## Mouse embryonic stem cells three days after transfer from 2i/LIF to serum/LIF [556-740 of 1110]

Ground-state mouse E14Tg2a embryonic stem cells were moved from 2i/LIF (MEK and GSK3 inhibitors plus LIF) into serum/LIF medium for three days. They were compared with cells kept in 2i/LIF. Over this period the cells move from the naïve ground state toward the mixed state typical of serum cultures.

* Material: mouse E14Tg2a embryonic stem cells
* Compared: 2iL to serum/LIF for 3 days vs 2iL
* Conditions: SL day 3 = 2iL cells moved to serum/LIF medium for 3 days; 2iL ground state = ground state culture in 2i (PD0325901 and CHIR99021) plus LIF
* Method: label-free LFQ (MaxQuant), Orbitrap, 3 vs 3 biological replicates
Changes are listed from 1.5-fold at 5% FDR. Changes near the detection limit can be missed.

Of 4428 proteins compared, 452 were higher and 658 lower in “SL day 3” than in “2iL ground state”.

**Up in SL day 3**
* Phf6 PHD finger protein 6 [1.8×, 3/3 agree]
* Chd8 Chromodomain-helicase-DNA-binding protein 8 [1.8×, 3/3 agree]
* Ufsp2 Ufm1-specific protease 2 [1.8×, 3/3 agree]
* Arpc1a Actin-related protein 2/3 complex subunit 1A [1.8×, 3/3 agree]
* Atad1 Outer mitochondrial transmembrane helix translocase [1.8×, 3/3 agree]
* Bcat2 Branched-chain-amino-acid aminotransferase, mitochondrial [1.8×, 3/3 agree]
* Ddx55 ATP-dependent RNA helicase DDX55 [1.8×, 3/3 agree]
* Rrbp1 Ribosome-binding protein 1 [1.8×, 3/3 agree]
* Mrrf Ribosome-recycling factor, mitochondrial [1.8×, 3/3 agree]
* Rtn1 Reticulon-1 [1.8×, 3/3 agree]
* Myh10 Myosin-10 [1.8×, 3/3 agree]
* Eef1akmt4-Ece2 EEF1AKMT4-ECE2 readthrough transcript protein [1.8×, 3/3 agree]
* Gldc Glycine dehydrogenase (decarboxylating), mitochondrial [1.8×, 3/3 agree]
* Cfdp1 Craniofacial development protein 1 [1.8×, 3/3 agree]
* Mapk14 Mitogen-activated protein kinase 14 [1.8×, 3/3 agree]
* Nmd3 60S ribosomal export protein NMD3 [1.8×, 3/3 agree]
* Lamc1 Laminin subunit gamma-1 [1.8×, 3/3 agree]
* Mrpl33 Large ribosomal subunit protein bL33m [1.8×, 3/3 agree]
* Thop1 Thimet oligopeptidase [1.8×, 3/3 agree]
* Tcea3 Transcription elongation factor A protein 3 [1.8×, 3/3 agree]
* Strn3 Striatin-3 [1.8×, 3/3 agree]
* Hgh1 Protein HGH1 homolog [1.8×, 3/3 agree]
* Arl6ip5 PRA1 family protein 3 [1.8×, 3/3 agree]
* Acadl Long-chain specific acyl-CoA dehydrogenase, mitochondrial [1.8×, 3/3 agree]
* Srm Spermidine synthase [1.7×, 3/3 agree]
* Dhdh Trans-1,2-dihydrobenzene-1,2-diol dehydrogenase [1.7×, 3/3 agree]
* Etf1 Eukaryotic peptide chain release factor subunit 1 [1.7×, 3/3 agree]
* Gpd2 Glycerol-3-phosphate dehydrogenase, mitochondrial [1.7×, 3/3 agree]
* Ppm1a Protein phosphatase 1A [1.7×, 3/3 agree]
* 1810009A15Rik Uncharacterized protein C11orf98 homolog [1.7×, 3/3 agree]
* Mkrn1 E3 ubiquitin-protein ligase makorin-1 [1.7×, 3/3 agree]
* Plcg1 1-phosphatidylinositol 4,5-bisphosphate phosphodiesterase gamma-1 [1.7×, 3/3 agree]
* Ermp1 Endoplasmic reticulum metallopeptidase 1 [1.7×, 3/3 agree]
* Sall4 Sal-like protein 4 [1.7×, 3/3 agree]
* Nup50 Nuclear pore complex protein Nup50 [1.7×, 3/3 agree]
* Aen Apoptosis-enhancing nuclease [1.7×, 3/3 agree]
* Calcoco1 Calcium-binding and coiled-coil domain-containing protein 1 [1.7×, 3/3 agree]
* Plod1 Procollagen-lysine,2-oxoglutarate 5-dioxygenase 1 [1.7×, 3/3 agree]
* Bckdk Branched-chain alpha-ketoacid dehydrogenase kinase [1.7×, 3/3 agree]
* Clptm1 Putative lipid scramblase CLPTM1 [1.7×, 3/3 agree]
* Fbxo21 F-box only protein 21 [1.7×, 3/3 agree]
* Ddx21 Nucleolar RNA helicase 2 [1.7×, 3/3 agree]
* Chp1 Calcineurin B homologous protein 1 [1.7×, 3/3 agree]
* Far1 Fatty acyl-CoA reductase 1 [1.7×, 3/3 agree]
* Fam162a Protein FAM162A [1.7×, 3/3 agree]
* Utp25 U3 small nucleolar RNA-associated protein 25 homolog [1.7×, 3/3 agree]
* Herc1 HECT-type E3 ubiquitin transferase [1.7×, 3/3 agree]
* Pask PAS domain-containing serine/threonine-protein kinase [1.7×, 3/3 agree]
* Zscan10 Zinc finger and SCAN domain-containing protein 10 [1.7×, 3/3 agree]
* Luc7l Putative RNA-binding protein Luc7-like 1 [1.7×, 3/3 agree]
* Rmdn3 Regulator of microtubule dynamics protein 3 [1.7×, 3/3 agree]
* Igfbp2 Insulin-like growth factor-binding protein 2 [1.7×, 3/3 agree]
* Nfrkb Nuclear factor related to kappa-B-binding protein [1.7×, 3/3 agree]
* Acad9 Complex I assembly factor ACAD9, mitochondrial [1.7×, 3/3 agree]
* Kbtbd8 Kelch repeat and BTB domain-containing protein 8 [1.7×, 3/3 agree]
* Top1 DNA topoisomerase 1 [1.7×, 3/3 agree]
* Slx9 Ribosome biogenesis protein SLX9 homolog [1.7×, 3/3 agree]
* Ogfod1 Prolyl 3-hydroxylase OGFOD1 [1.7×, 3/3 agree]
* Prrc2a Protein PRRC2A [1.7×, 3/3 agree]
* Ahsa2 Activator of 90 kDa heat shock protein ATPase homolog 2 [1.7×, 3/3 agree]
* Pnpla6 Patatin-like phospholipase domain-containing protein 6 [1.7×, 3/3 agree]
* Kpna2 Importin subunit alpha-1 [1.7×, 3/3 agree]
* Akr1b10 aldose reductase [1.7×, 3/3 agree]
* Asap1 Arf-GAP with SH3 domain, ANK repeat and PH domain-containing protein 1 [1.7×, 3/3 agree]
* Pom121 Nuclear envelope pore membrane protein POM 121 [1.7×, 3/3 agree]
* Hjurp Holliday junction recognition protein [1.7×, 3/3 agree]
* Polr3e DNA-directed RNA polymerase III subunit RPC5 [1.7×, 3/3 agree]
* Arpc5l Actin-related protein 2/3 complex subunit 5-like protein [1.7×, 3/3 agree]
* Kif11 Kinesin-like protein KIF11 [1.7×, 3/3 agree]
* Prmt3 Protein arginine N-methyltransferase 3 [1.7×, 3/3 agree]
* Mkln1 Muskelin [1.7×, 3/3 agree]
* Fbxl19 F-box/LRR-repeat protein 19 [1.7×, 3/3 agree]
* Baz1a Bromodomain adjacent to zinc finger domain protein 1A [1.7×, 3/3 agree]
* Emc8 ER membrane protein complex subunit 8 [1.7×, 3/3 agree]
* Ppa1 Inorganic pyrophosphatase [1.7×, 3/3 agree]
* Fbxl18 F-box and leucine-rich repeat protein 18 [1.7×, 3/3 agree]
* Tet1 Methylcytosine dioxygenase TET1 [1.7×, 3/3 agree]
* Stk4 Serine/threonine-protein kinase 4 [1.7×, 3/3 agree]
* Atxn2 Ataxin-2 [1.7×, 3/3 agree]
* Tmem254 Transmembrane protein 254 [1.7×, 3/3 agree]
* Ska3 SKA complex subunit 3 [1.7×, 3/3 agree]
* Utp11 Probable U3 small nucleolar RNA-associated protein 11 [1.7×, 3/3 agree]
* Imp4 U3 small nucleolar ribonucleoprotein protein IMP4 [1.7×, 3/3 agree]
* Dis3 Exosome complex exonuclease RRP44 [1.6×, 3/3 agree]
* Wdr70 WD repeat-containing protein 70 [1.6×, 3/3 agree]
* Eif5 Eukaryotic translation initiation factor 5 [1.6×, 3/3 agree]
* Sox15 Transcription factor SOX-15 [1.6×, 2/2 agree]
* Med23 Mediator of RNA polymerase II transcription subunit 23 [1.6×, 3/3 agree]
* Slc7a6os Probable RNA polymerase II nuclear localization protein SLC7A6OS [1.6×, 3/3 agree]
* Srbd1 S1 RNA-binding domain-containing protein 1 [1.6×, 3/3 agree]
* Itga3 Integrin alpha-3 [1.6×, 3/3 agree]
* Zc3h11a Zinc finger CCCH domain-containing protein 11A [1.6×, 3/3 agree]

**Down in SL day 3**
* Eml2 Echinoderm microtubule-associated protein-like 2 [2.3×, 3/3 agree]
* Esrrb Steroid hormone receptor ERR2 [2.3×, 3/3 agree]
* Paox Peroxisomal N(1)-acetyl-spermine/spermidine oxidase [2.3×, 3/3 agree]
* Cggbp1 CGG triplet repeat-binding protein 1 [2.3×, 3/3 agree]
* Tmem43 Transmembrane protein 43 [2.3×, 3/3 agree]
* Txn Thioredoxin [2.2×, 3/3 agree]
* Maged1 Melanoma-associated antigen D1 [2.2×, 3/3 agree]
* Zfp292 Zinc finger protein 292 [2.2×, 3/3 agree]
* Brd1 Bromodomain-containing protein 1 [2.2×, 3/3 agree]
* Mt2 Metallothionein-2 [2.2×, 3/3 agree]
* Coro1b Coronin-1B [2.2×, 3/3 agree]
* Epn2 Epsin-2 [2.2×, 3/3 agree]
* Cox5a Cytochrome c oxidase subunit 5A, mitochondrial [2.2×, 2/2 agree]
* Pygb Glycogen phosphorylase, brain form [2.2×, 3/3 agree]
* Dnpep Aspartyl aminopeptidase [2.2×, 3/3 agree]
* Vamp8 Vesicle-associated membrane protein 8 [2.2×, 3/3 agree]
* Aldoc Fructose-bisphosphate aldolase C [2.2×, 3/3 agree]
* Psap Prosaposin [2.2×, 3/3 agree]
* Lactb2 Endoribonuclease LACTB2 [2.2×, 3/3 agree]
* Ldhb L-lactate dehydrogenase B chain [2.2×, 3/3 agree]
* Kdm3a Lysine-specific demethylase 3A [2.2×, 3/3 agree]
* Hint2 Adenosine 5'-monophosphoramidase HINT2 [2.2×, 3/3 agree]
* Abcd3 ATP-binding cassette sub-family D member 3 [2.2×, 3/3 agree]
* Tigar Fructose-2,6-bisphosphatase TIGAR [2.2×, 3/3 agree]
* Fah Fumarylacetoacetase [2.2×, 3/3 agree]
* Hmgn2 Non-histone chromosomal protein HMG-17 [2.2×, 3/3 agree]
* Chmp4c Charged multivesicular body protein 4c [2.2×, 3/3 agree]
* Ddah1 N(G),N(G)-dimethylarginine dimethylaminohydrolase 1 [2.1×, 3/3 agree]
* Abr Active breakpoint cluster region-related protein [2.1×, 3/3 agree]
* Ptms Parathymosin [2.1×, 3/3 agree]
* Arvcf Splicing regulator ARVCF [2.1×, 3/3 agree]
* Kdelr2/Kdelr1 ER lumen protein-retaining receptor 2 [2.1×, 2/2 agree]
* Tbc1d13 TBC1 domain family member 13 [2.1×, 3/3 agree]
* Rpp25 Ribonuclease P protein subunit p25 [2.1×, 3/3 agree]
* Amt Aminomethyltransferase, mitochondrial [2.1×, 3/3 agree]
* Niban1 Protein Niban 1 [2.1×, 3/3 agree]
* Ugdh UDP-glucose 6-dehydrogenase [2.1×, 3/3 agree]
* Atad2 ATPase family AAA domain-containing protein 2 [2.1×, 3/3 agree]
* Tada3 Transcriptional adapter 3 [2.1×, 2/2 agree]
* Hsd17b14 L-fucose dehydrogenase [2.1×, 3/3 agree]
* Nsdhl Sterol-4-alpha-carboxylate 3-dehydrogenase, decarboxylating [2.1×, 3/3 agree]
* Ist1 IST1 homolog [2.1×, 3/3 agree]
* Rnf181 E3 ubiquitin-protein ligase RNF181 [2.1×, 3/3 agree]
* Maip1 m-AAA protease-interacting protein 1, mitochondrial [2.1×, 2/2 agree]
* Nr2c2ap Nuclear receptor 2C2-associated protein [2.1×, 2/2 agree]
* Gpn3 GPN-loop GTPase 3 [2.1×, 3/3 agree]
* Ptgr1 Prostaglandin reductase 1 [2.1×, 3/3 agree]
* Naa40 N-alpha-acetyltransferase 40 [2.1×, 3/3 agree]
* Plp2 Proteolipid protein 2 [2.1×, 2/2 agree]
* Grsf1 G-rich sequence factor 1 [2.1×, 3/3 agree]
* Atg4b Cysteine protease ATG4B [2.1×, 2/2 agree]
* Gls Glutaminase kidney isoform, mitochondrial [2.1×, 3/3 agree]
* Nisch Nischarin [2.1×, 3/3 agree]
* Reep5 Receptor expression-enhancing protein [2.1×, 2/2 agree]
* Elmod2 ELMO domain-containing protein 2 [2.1×, 3/3 agree]
* Lap3 Cytosol aminopeptidase [2.1×, 3/3 agree]
* Map2k6 Dual specificity mitogen-activated protein kinase kinase 6 [2.1×, 3/3 agree]
* Sec11a Signal peptidase complex catalytic subunit SEC11A [2.1×, 3/3 agree]
* Man2b1 Lysosomal alpha-mannosidase [2.1×, 3/3 agree]
* Hsd17b10 3-hydroxyacyl-CoA dehydrogenase type-2 [2.1×, 3/3 agree]
* Txnrd3 Thioredoxin reductase 3 [2.1×, 2/2 agree]
* Lamtor5 Ragulator complex protein LAMTOR5 [2.1×, 2/2 agree]
* Mettl1 tRNA (guanine-N(7)-)-methyltransferase [2.1×, 3/3 agree]
* Lrr1 Leucine-rich repeat protein 1 [2.1×, 3/3 agree]
* Tuba4a Tubulin alpha-4A chain [2×, 3/3 agree]
* Slc6a6 Sodium- and chloride-dependent taurine transporter [2×, 3/3 agree]
* Iqcb1 IQ calmodulin-binding motif-containing protein 1 [2×, 3/3 agree]
* Rab5b Ras-related protein Rab-5B [2×, 2/2 agree]
* Dab2ip Disabled homolog 2-interacting protein [2×, 3/3 agree]
* Deptor DEP domain-containing mTOR-interacting protein [2×, 3/3 agree]
* Gng5 Guanine nucleotide-binding protein G(I)/G(S)/G(O) subunit gamma-5 [2×, 3/3 agree]
* Cirbp Cold-inducible RNA-binding protein [2×, 3/3 agree]
* 1700013H16Rik RIKEN cDNA 1700013H16 gene [2×, 3/3 agree]
* Cyb5r1 NADH-cytochrome b5 reductase 1 [2×, 3/3 agree]
* Tet2 Methylcytosine dioxygenase TET2 [2×, 3/3 agree]
* Rnaseh2c Ribonuclease H2 subunit C [2×, 3/3 agree]
* Sf3b5 Splicing factor 3B subunit 5 [2×, 3/3 agree]
* Mtpn Myotrophin [2×, 3/3 agree]
* Hmgb3 High mobility group protein B3 [2×, 3/3 agree]
* Phaf1 Phagosome assembly factor 1 [2×, 3/3 agree]
* Pgpep1 Pyroglutamyl-peptidase 1 [2×, 3/3 agree]
* Ivd Isovaleryl-CoA dehydrogenase, mitochondrial [2×, 3/3 agree]
* Ociad1 OCIA domain-containing protein 1 [2×, 3/3 agree]
* Tk1 Thymidine kinase, cytosolic [2×, 3/3 agree]
* Dock6 Dedicator of cytokinesis protein 6 [2×, 3/3 agree]
* Patz1 POZ (BTB) and AT hook-containing zinc finger 1 [2×, 3/3 agree]
* Gpx7 Glutathione peroxidase 7 [2×, 3/3 agree]
* Tle3 Transducin-like enhancer protein 3 [2×, 3/3 agree]
* Fkbp6 Inactive peptidyl-prolyl cis-trans isomerase FKBP6 [1.9×, 2/2 agree]
* Tmx2 Thioredoxin-related transmembrane protein 2 [1.9×, 3/3 agree]
* Nrm Nurim [1.9×, 2/2 agree]
* Pepd Xaa-Pro dipeptidase [1.9×, 3/3 agree]
* Apip Methylthioribulose-1-phosphate dehydratase [1.9×, 3/3 agree]